# RNA helicase (DDX18) in Chlorocebus sabaeus [A0A0D9RVB2]

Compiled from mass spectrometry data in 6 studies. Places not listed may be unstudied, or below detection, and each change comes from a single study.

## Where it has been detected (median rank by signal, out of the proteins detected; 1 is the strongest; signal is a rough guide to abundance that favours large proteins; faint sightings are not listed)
* COS-7 cells  rank 680 of 7900 (1 study)
* Vero E6 cells (Chlorocebus sabaeus with Severe acute respiratory syndrome coronavirus 2)  rank 980 of 4300 (5 studies, 370 to 2700)
* Vero E6 cells  rank 1800 of 5100 (2 studies, 860 to 2700)